Streptomyces coelicolor SCO3187 – Putative regulatory protein FmdB zinc ribbon domain-containing protein

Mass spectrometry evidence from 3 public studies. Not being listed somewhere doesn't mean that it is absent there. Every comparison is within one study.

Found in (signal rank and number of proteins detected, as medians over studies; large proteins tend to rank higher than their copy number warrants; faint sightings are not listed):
• cultured cells [#1000 of 2000 (3 studies, 810 to 1200)]

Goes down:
• Streptomyces coelicolor colonies grown on SFM agar; strain 2H1A vs wild type: 1.9x (n=3)
• Streptomyces coelicolor colonies grown on SFM agar; strain 8H1B vs wild type: 2x (n=3)
• Streptomyces coelicolor colonies grown on SFM agar; strain 9H1A vs wild type: 1.8x (n=3)
• Streptomyces coelicolor colonies grown on SFM agar; strain 9H1B vs wild type: 1.8x (n=3)